NAP1L4 – Nucleosome assembly protein 1 like 4 in Felis catus [A0ABI7W9H2]

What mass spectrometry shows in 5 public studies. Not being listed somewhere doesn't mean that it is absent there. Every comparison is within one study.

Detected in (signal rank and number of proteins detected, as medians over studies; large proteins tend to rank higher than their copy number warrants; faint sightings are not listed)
brain  rank 280 of 1300 (1 study)
oocytes  rank 1200 of 3200 (1 study)
connective tissue  rank 930 of 1800 (1 study)
skeletal muscle  rank 1000 of 2100 (1 study)
renal medulla  rank 1200 of 2400 (1 study)
blood serum  rank 990 of 1600 (1 study)
renal cortex  rank 1600 of 2600 (1 study)